lpqD (Probable conserved lipoprotein LpqD), Mycobacterium tuberculosis [O50416]

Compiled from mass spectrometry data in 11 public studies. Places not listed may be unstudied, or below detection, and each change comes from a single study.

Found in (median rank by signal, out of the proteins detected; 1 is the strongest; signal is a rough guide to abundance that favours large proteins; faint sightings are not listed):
  cultured cells — no. 420 of 2100 (10 studies, middle half 280 to 580)

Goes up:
  acid stress pH 4.5 vs pH 6.5, in culture filtrate of Mycobacterium tuberculosis clinical isolate S169 cultures: 6.6× (n=3)

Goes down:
  corramycin (0.125x MIC, 5 d) vs DMSO, in Mycobacterium tuberculosis H37Ra cells grown in 7H9 medium with OADC: 2× (n=4)
  streptomycin and telaprevir vs streptomycin alone, in cell pellets of Mycobacterium tuberculosis cultures: 1.7× (n=3)